Title: RAB3A interacting protein (RAB3IP) in Sus scrofa [F1SH42]

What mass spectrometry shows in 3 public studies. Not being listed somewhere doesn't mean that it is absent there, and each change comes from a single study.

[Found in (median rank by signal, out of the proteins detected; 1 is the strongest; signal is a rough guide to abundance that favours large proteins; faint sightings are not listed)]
• pituitary gland; no. 2900 of 6400 (1 study)
• pancreas; no. 4400 of 6900 (1 study)
• pancreatic ductal organoids; no. 5400 of 8300 (1 study)